# At5g50680 – SUMO activating enzyme 1B, ARABIDOPSIS THALIANA SUMO ACTIVATING ENZYME 1B, Arabidopsis thaliana [AT5G50680]

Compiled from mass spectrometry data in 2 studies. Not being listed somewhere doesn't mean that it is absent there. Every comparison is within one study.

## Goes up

  pNHP1 line vs wild type [leaves of 28-day-old Arabidopsis thaliana plants]: 1.9-fold (n=3)
  pNHP2 line vs wild type [leaves of 28-day-old Arabidopsis thaliana plants]: 2.1-fold (n=3)

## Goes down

  carbon starvation vs control with carbon, in atg5 knockout [Arabidopsis thaliana plants]: 3.4-fold (n=4)
  carbon starvation vs control with carbon, in atg8 nine-gene mutant [Arabidopsis thaliana plants]: quantified only in atg8 control (n=4)
  nitrogen starvation vs control with nitrogen, in atg8 nine-gene mutant [Arabidopsis thaliana plants]: 1.7-fold (n=4)